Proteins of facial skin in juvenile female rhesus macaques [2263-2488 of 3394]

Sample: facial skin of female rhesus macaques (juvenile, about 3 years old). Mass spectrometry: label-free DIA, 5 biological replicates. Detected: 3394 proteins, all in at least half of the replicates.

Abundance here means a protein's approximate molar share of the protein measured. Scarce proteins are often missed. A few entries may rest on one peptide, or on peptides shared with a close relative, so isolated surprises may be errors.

rank	gene_or_accession	accession	protein	amount (ppm)	detected_in
2263	DPP4	A0A075TEP6	Dipeptidyl peptidase 4	8.6	4/5
2264	CSDE1	A0A1D5RFS1	Cold shock domain-containing protein E1	8.6	5/5
2265	SSH3	F7AK49	protein-serine/threonine phosphatase	8.6	5/5
2266	PRKAA1	F7HR71	5'-AMP-activated protein kinase catalytic subunit alpha-1	8.6	5/5
2267	ERICH4	F6Z1E5	2-oxoisovalerate dehydrogenase subunit alpha	8.6	5/5
2268	CHP1	A0A1D5R6I4	Calcineurin like EF-hand protein 1	8.6	5/5
2269	EGK_19037	G7MZJ3	RPE-spondin	8.6	5/5
2270	TMEM38A	H9FZN4	Trimeric intracellular cation channel type A	8.6	3/5
2271	RALB	A0A1D5R129	small monomeric GTPase	8.6	5/5
2272	BCLAF1	F6S8W4	BCL2 associated transcription factor 1	8.6	3/5
2273	MPP1	F6W130	55 kDa erythrocyte membrane protein	8.5	4/5
2274	A0A1D5QS01	A0A1D5QS01		8.5	5/5
2275	EGK_00472	G7MI09	Protein 4.1	8.5	4/5
2276	F7B2E3	F7B2E3		8.5	5/5
2277	SAMM50	A0A1D5R0W5	SAMM50 sorting and assembly machinery component	8.5	5/5
2278	XPNPEP1	F6UTX4	Xaa-Pro aminopeptidase 1	8.5	5/5
2279	GATM	F6TSW8	Glycine amidinotransferase	8.5	5/5
2280	A0A1D5QR52	A0A1D5QR52		8.5	5/5
2281	MBOAT7	A0A1D5QHF3	Leukocyte receptor cluster member 4	8.5	4/5
2282	CHDH	F6SIV5	Choline dehydrogenase	8.5	4/5
2283	G7N9A1	G7N9A1		8.5	5/5
2284	PNPT1	H9G191	Polyribonucleotide nucleotidyltransferase 1, mitochondrial	8.5	4/5
2285	PCYT1A	F7GU13	choline-phosphate cytidylyltransferase	8.5	5/5
2286	HRAS	F7F5J9	small monomeric GTPase	8.5	3/5
2287	ACACB	H9F7K7	acetyl-CoA carboxylase	8.5	5/5
2288	RPRD1B	F6ZTV4	Regulation of nuclear pre-mRNA domain-containing protein	8.4	5/5
2289	A0A1D5QHA5	A0A1D5QHA5		8.4	4/5
2290	TTC38	F7GB02	Tetratricopeptide repeat protein 38	8.4	5/5
2291	A0A1D5QQY0	A0A1D5QQY0		8.4	4/5
2292	DNAJA1	F7C2X2	DnaJ homolog subfamily A member 1	8.4	4/5
2293	MYO1H	A0A1D5QQ88	Myosin IH	8.4	4/5
2294	FKBP4	H9ERN7	peptidylprolyl isomerase	8.4	5/5
2295	EGK_18062	G7MXC1	Protein-glutamine gamma-glutamyltransferase K	8.4	5/5
2296	F6YRM1	F6YRM1		8.4	5/5
2297	MACF1	A0A1D5QD28	Microtubule actin crosslinking factor 1	8.4	5/5
2298	MARC2	F6SCU0	Mitochondrial amidoxime reducing component 2	8.4	4/5
2299	PITPNB	F7G7C4	Phosphatidylinositol transfer protein beta isoform	8.4	5/5
2300	BAIAP2	A0A1D5QED1	BAR/IMD domain-containing adapter protein 2	8.4	5/5
2301	NCK2	F7D094	Cytoplasmic protein	8.3	5/5
2302	EGK_10308	G7NMS2	procollagen galactosyltransferase	8.3	5/5
2303	LOC706710	G7NGN4	Large ribosomal subunit protein mL62	8.3	4/5
2304	D2HGDH	F6YN82	D-2-hydroxyglutarate dehydrogenase, mitochondrial	8.3	5/5
2305	F7BNM4	F7BNM4		8.3	4/5
2306	F6QPG9	F6QPG9		8.3	4/5
2307	COPS6	F6YPF9	COP9 signalosome complex subunit 6	8.3	5/5
2308	MVD	F7D4H8	Diphosphomevalonate decarboxylase	8.3	4/5
2309	F7HIK9	F7HIK9		8.3	5/5
2310	A0A1D5Q1E8	A0A1D5Q1E8		8.3	5/5
2311	RAB23	F7GNA6	Ras-related protein Rab-23	8.3	5/5
2312	MCU	A0A1D5QDI3	Calcium uniporter protein	8.3	5/5
2313	NMRAL1	F7D894	NmrA-like family domain-containing protein 1	8.3	4/5
2314	COASY	F6YL76	Bifunctional coenzyme A synthase	8.3	4/5
2315	A0A1D5RL41	A0A1D5RL41		8.3	4/5
2316	AHSA1	A0A1D5QXA8	Activator of 90 kDa heat shock protein ATPase homolog 1	8.3	5/5
2317	EGK_07722	G7NG68	Endoplasmic reticulum metallopeptidase 1	8.2	5/5
2318	EGK_06034	G7NCG8	ADP-ribosylation factor-like protein 2	8.2	5/5
2319	DNM3	F7FCG5	Dynamin-3	8.2	5/5
2320	AHCYL2	F7H6W0	Adenosylhomocysteinase like 2	8.2	5/5
2321	VPS24	H9FVP5	Charged multivesicular body protein 3 isoform 1	8.2	4/5
2322	COBLL1	F6XAI4	Cordon-bleu WH2 repeat protein like 1	8.2	3/5
2323	LOC712661	F7GZC0	Perilipin	8.2	4/5
2324	RNASE4	F7FYP1	Ribonuclease 4	8.2	5/5
2325	NIPSNAP3B	A0A1D5QMY7	Nipsnap homolog 3B	8.2	5/5
2326	KLKB1	A0A1D5Q7U7	Plasma kallikrein	8.2	4/5
2327	TJP1	H9FZ35	Zona occludens protein 1	8.2	5/5
2328	SERPINB12	F7EW13	Serpin B12	8.2	5/5
2329	EGK_05659	G7NAW0	E3 SUMO-protein ligase RanBP2	8.2	5/5
2330	LOC711104	A0A1D5QBA3	Luc7-like protein	8.2	4/5
2331	A0A1D5Q193	A0A1D5Q193		8.2	5/5
2332	F6VB85	F6VB85		8.2	5/5
2333	F7H864	F7H864		8.2	3/5
2334	MRPL53	G7NAE4	Large ribosomal subunit protein mL53	8.1	4/5
2335	PDIA5	F7CEQ3	Protein disulfide-isomerase A5	8.1	5/5
2336	STAT5A	A0A1D5QPR1	Signal transducer and activator of transcription	8.1	5/5
2337	F7HN41	F7HN41		8.1	4/5
2338	A0A1D5Q8A0	A0A1D5Q8A0		8.1	5/5
2339	F6QBD9	F6QBD9		8.1	5/5
2340	STX4	G7NQX9	Syntaxin-4	8.1	3/5
2341	SSC5D	A0A1D5RG52	Soluble scavenger receptor cysteine-rich domain-containing protein SSC5D	8.1	4/5
2342	TBCD	A0A1D5RFQ4	Tubulin-specific chaperone D	8.1	5/5
2343	HSD17B11	F6R2R6	Estradiol 17-beta-dehydrogenase 11	8.1	5/5
2344	A0A1D5QZI5	A0A1D5QZI5		8.1	4/5
2345	GPS1	A0A1D5QKK3	COP9 signalosome complex subunit 1	8.1	5/5
2346	RAE1	F6X9Q4	Rae1 protein homolog	8.1	5/5
2347	IGFBP6	G7N736	Insulin-like growth factor-binding protein 6	8	4/5
2348	AHRR	H9EN72	Programmed cell death protein 6	8	5/5
2349	ARFIP1	F6X0M2	ADP ribosylation factor interacting protein 1	8	5/5
2350	EGK_15544	G7MSH8	Transcriptional adapter	8	4/5
2351	LARP1	F6X9Z9	La ribonucleoprotein 1, translational regulator	8	4/5
2352	LOC706634	F7A219	glutathione transferase	8	5/5
2353	A0A1D5RFU5	A0A1D5RFU5		8	5/5
2354	EGK_21347	G8F154	Ig-like domain-containing protein	8	4/5
2355	PARP1	H9FQ77	Poly [ADP-ribose] polymerase	8	4/5
2356	RUFY3	A0A1D5QDQ1	RUN and FYVE domain containing 3	8	4/5
2357	RAB27B	F7E4I1	small monomeric GTPase	7.9	3/5
2358	ACSS1	H9G0U1	Acetyl-coenzyme A synthetase	7.9	5/5
2359	MRPS35	F7DXV5	28S ribosomal protein S35, mitochondrial isoform 1	7.9	3/5
2360	CBS	F7H3T2	Cystathionine beta-synthase	7.9	4/5
2361	A0A1D5QZM5	A0A1D5QZM5		7.9	3/5
2362	ACSM3	F7APW8	medium-chain acyl-CoA ligase	7.9	5/5
2363	A0A1D5Q3M7	A0A1D5Q3M7		7.9	5/5
2364	EPHB3	F7ELA0	Ephrin type-B receptor 3	7.9	5/5
2365	PPM1F	F7GFC1	Protein phosphatase 1F	7.9	5/5
2366	CTBP1	A0A1D5RJE7	C-terminal-binding protein 1	7.9	5/5
2367	DNAJC9	F6WGL3	DnaJ homolog subfamily C member 9	7.9	4/5
2368	A0A1D5QDE4	A0A1D5QDE4		7.9	5/5
2369	SAR1B	F7GU48	small monomeric GTPase	7.9	4/5
2370	MYOM3	I2CVD9	Myomesin-3	7.9	3/5
2371	IMPDH2	F6VXT4	Inosine-5'-monophosphate dehydrogenase	7.9	5/5
2372	ERC1	A0A1D5QGS9	ELKS/RAB6-interacting/CAST family member 1	7.8	5/5
2373	F6YRS3	F6YRS3	Ku domain-containing protein	7.8	4/5
2374	LHPP	A0A1D5QVA2	Phospholysine phosphohistidine inorganic pyrophosphate phosphatase	7.8	5/5
2375	ACOX1	F7D4I7	Acyl-coenzyme A oxidase	7.8	3/5
2376	B3GLCT	A0A1D5QQ31	Beta-1,3-glucosyltransferase	7.8	4/5
2377	CSNK2B	F7BB46	Casein kinase II subunit beta	7.8	4/5
2378	F6XVV5	F6XVV5		7.8	4/5
2379	IRF2BP2	H9Z8K7	Interferon regulatory factor 2 binding protein 2	7.8	4/5
2380	WASF2	F7E520	Wiskott-Aldrich syndrome protein family member	7.8	5/5
2381	A0A1D5Q5D5	A0A1D5Q5D5		7.7	4/5
2382	EGK_09048	G7NH09	Galectin-3-binding protein	7.7	4/5
2383	IAH1	F7EV90	Isoamyl acetate-hydrolyzing esterase 1 homolog	7.7	4/5
2384	EIF4G2	F6XWN2	Eukaryotic translation initiation factor 4 gamma 2	7.7	5/5
2385	PIP4K2C	F6R9Q5	Phosphatidylinositol 5-phosphate 4-kinase type-2 gamma	7.7	4/5
2386	ITSN1	A0A1D5Q3A8	Intersectin-1	7.7	4/5
2387	NIBAN1	F7CXT6	Niban apoptosis regulator 1	7.7	5/5
2388	A0A1D5QUJ1	A0A1D5QUJ1		7.7	5/5
2389	A0A1D5Q4K5	A0A1D5Q4K5		7.7	5/5
2390	HMGA1	F7CS07	High mobility group protein HMG-I/HMG-Y	7.7	3/5
2391	SLC27A3	F7D3J7	long-chain-fatty-acid--CoA ligase	7.7	5/5
2392	SCPEP1	H9F6X6	Carboxypeptidase	7.7	5/5
2393	SF3A3	G7MFY2	Splicing factor 3A subunit 3	7.7	5/5
2394	TNIP3	F7GU50	TNFAIP3 interacting protein 3	7.7	4/5
2395	TBCC	F7BNI0	Tubulin-specific chaperone C	7.6	5/5
2396	LOC695158	F6RNS5	Guanylate binding protein 7	7.6	4/5
2397	RPS6KA3	A0A1D5QWW8	Ribosomal protein S6 kinase	7.6	5/5
2398	A0A1D5R6B2	A0A1D5R6B2		7.6	5/5
2399	A0A1D5QQ14	A0A1D5QQ14		7.6	5/5
2400	KYAT3	F6UIB5	Kynurenine--oxoglutarate transaminase 3	7.6	4/5
2401	UGGT1	F7DV55	UDP-glucose ceramide glucosyltransferase-like 1	7.6	5/5
2402	ABHD10	G7MK52	Palmitoyl-protein thioesterase ABHD10, mitochondrial	7.6	5/5
2403	GLS	H9ESE7	glutaminase	7.6	4/5
2404	SNTB1	F7H9E7	Beta-1-syntrophin	7.6	5/5
2405	MICAL1	F7EAH0	[F-actin]-monooxygenase MICAL1	7.6	5/5
2406	F7CSP8	F7CSP8		7.5	4/5
2407	RNF126	A0A1D5RL18	E3 ubiquitin-protein ligase RNF126	7.5	3/5
2408	RNF181	F7DVR9	E3 ubiquitin-protein ligase RNF181	7.5	4/5
2409	YARS1	G7MI96	Tyrosine--tRNA ligase	7.5	5/5
2410	LSM12	A0A1D5QNK6	LSM12 homolog	7.5	3/5
2411	ABCA6	F6Y772	ATP binding cassette subfamily A member 6	7.5	5/5
2412	EGK_18954	G7MZC8	Transcription elongation factor	7.5	5/5
2413	USP14	A0A1D5QG07	Ubiquitin carboxyl-terminal hydrolase	7.5	5/5
2414	A0A1D5QP39	A0A1D5QP39		7.5	4/5
2415	PSMD8	H9F7V1	26S proteasome non-ATPase regulatory subunit 8	7.5	5/5
2416	SNCG	G7N202	Gamma-synuclein	7.5	5/5
2417	EGK_20314	G7NSC9	SH3 domain-containing kinase-binding protein 1	7.4	4/5
2418	LEMD3	F7CQM6	Inner nuclear membrane protein Man1	7.4	4/5
2419	CRTAC1	A0A1D5R323	Cartilage acidic protein 1	7.4	5/5
2420	A0A1D5RCM4	A0A1D5RCM4		7.4	5/5
2421	PTRHD1	F7ACR1	peptidyl-tRNA hydrolase	7.4	4/5
2422	TMEM45A	F6YZ93	Transmembrane protein 45A	7.4	4/5
2423	ANKRD17	H9F9N0	Ankyrin repeat domain-containing protein 17	7.4	4/5
2424	MRPL28	F6Y8S5	Large ribosomal subunit protein bL28m	7.4	5/5
2425	NUBP1	F7BT11	Cytosolic Fe-S cluster assembly factor NUBP1	7.4	4/5
2426	PDE12	F6ZR60	2',5'-phosphodiesterase 12	7.4	5/5
2427	NT5DC1	F7G2B7	5'-nucleotidase domain-containing protein 1	7.4	3/5
2428	RAP1GDS1	F6XCQ0	Rap1 GTPase-GDP dissociation stimulator 1	7.4	5/5
2429	A0A1D5R951	A0A1D5R951		7.4	4/5
2430	SLK	F6PXX8	non-specific serine/threonine protein kinase	7.4	5/5
2431	HNRNPLL	A0A1D5RFB5	Heteroous nuclear ribonucleoprotein L like	7.3	5/5
2432	SACM1L	F7CVR8	Phosphatidylinositol-3-phosphatase SAC1	7.3	5/5
2433	ENOPH1	G7MSX5	Enolase-phosphatase E1	7.3	5/5
2434	F7AUH0	F7AUH0	Proline rich 33	7.3	3/5
2435	MRPL38	A0A1D5R4W9	Large ribosomal subunit protein mL38	7.3	5/5
2436	F12	F7FY72	Coagulation factor XII	7.3	5/5
2437	EGK_17531	G7MXJ7	Disintegrin and metalloproteinase domain-containing protein 10	7.3	5/5
2438	VPS4B	A0A1D5RI68	vesicle-fusing ATPase	7.3	5/5
2439	SMU1	F6WPA8	WD40 repeat-containing protein SMU1	7.3	5/5
2440	CREB1	F6Z7F5	cAMP responsive element binding protein 1	7.3	5/5
2441	IQGAP2	F6U5V7	IQ motif containing GTPase activating protein 2	7.3	5/5
2442	LAMTOR1	A0A1D5QXH4	Ragulator complex protein LAMTOR1	7.3	5/5
2443	EGK_14743	G7MRL9	Anaphylatoxin-like domain-containing protein	7.3	4/5
2444	F6W2W2	F6W2W2		7.3	5/5
2445	GNAI3	F6VL43	G protein subunit alpha i3	7.3	3/5
2446	EGK_05469	G7NAE3	Mannosyl-oligosaccharide glucosidase	7.3	3/5
2447	A0A1D5R3E6	A0A1D5R3E6		7.3	5/5
2448	STAM	G7N1N9	Signal transducing adapter molecule 1	7.3	5/5
2449	PPM1A	A0A1D5QCM8	Protein phosphatase 1A	7.3	5/5
2450	TSG101	F7GPU5	Tumor susceptibility 101	7.2	5/5
2451	SMAP1	F6TGS4	Succinate dehydrogenase complex assembly factor 4	7.2	4/5
2452	COQ6	A0A1D5Q325	Ubiquinone biosynthesis monooxygenase COQ6, mitochondrial	7.2	5/5
2453	LBR	F7EBC6	Delta(14)-sterol reductase LBR	7.2	4/5
2454	SART3	A0A1D5Q905	Spliceosome associated factor 3, U4/U6 recycling protein	7.2	5/5
2455	ECI2	F7HIZ2	Delta(3)-Delta(2)-enoyl-CoA isomerase	7.2	4/5
2456	A0A1D5R4I9	A0A1D5R4I9		7.2	5/5
2457	EIF5B	A0A1D5Q0Z8	Eukaryotic translation initiation factor 5B	7.2	5/5
2458	PPP5C	F6XI05	Serine/threonine-protein phosphatase	7.2	5/5
2459	VASN	I0FP13	Vasorin	7.2	4/5
2460	DNAJC19	F7H8X3	Mitochondrial import inner membrane translocase subunit TIM14	7.2	5/5
2461	UTRN	F6R0R2	Utrophin	7.2	5/5
2462	SLC27A4	G7NFS5	Arachidonate--CoA ligase	7.1	5/5
2463	ELN	A0A1D5R2K9	Elastin	7.1	4/5
2464	HOOK3	F7GTC3	Protein Hook homolog 3	7.1	5/5
2465	F7DT48	F7DT48		7.1	4/5
2466	A0A1D5RAT4	A0A1D5RAT4		7.1	4/5
2467	A0A1D5Q3P3	A0A1D5Q3P3		7.1	4/5
2468	APPL2	H9EUV7	DCC-interacting protein 13-beta	7.1	5/5
2469	F6TG20	F6TG20		7.1	5/5
2470	GFUS	F7FLX2	GDP-L-fucose synthase	7.1	5/5
2471	PGM3	F7FDZ2	Phosphoacetylglucosamine mutase	7.1	4/5
2472	EGK_11716	G7MIU3	FYVE and coiled-coil domain-containing protein 1	7.1	4/5
2473	HDGFL3	H9FV36	HDGF like 3	7.1	5/5
2474	LMAN1	F6SS58	Lectin, mannose binding 1	7	4/5
2475	ITLN1	F7AB32	Intelectin 1	7	3/5
2476	EGK_15542	G7MSH6	Proactivator polypeptide-like 1	7	5/5
2477	EMC1	F7FSE2	ER membrane protein complex subunit 1	7	5/5
2478	EHHADH	F7GFA8	Peroxisomal bifunctional enzyme	7	4/5
2479	SYPL2	A0A1D5Q3K0	Synaptophysin like 2	7	3/5
2480	EGK_06982	G7NCK0	NLR family member X1	7	5/5
2481	F7H3K9	F7H3K9		7	5/5
2482	EGK_09570	G7NKG1	Rho-associated protein kinase 1	7	5/5
2483	EFEMP2	F6QSF0	EGF-containing fibulin-like extracellular matrix protein 2	7	5/5
2484	LOC722485	F7GQJ7	Aldo-keto reductase family 1 member C8	7	5/5
2485	YTHDF3	A0A1D5RKK7	YTH domain-containing family protein	7	4/5
2486	XPNPEP2	A0A1D5RFF9	Xaa-Pro aminopeptidase 2	7	4/5
2487	NFYB	A0A1D5Q0C9	Nuclear transcription factor Y subunit beta	7	4/5
2488	DPM1	A0A1D5QB19	Dolichol-phosphate mannosyltransferase subunit 1	7	4/5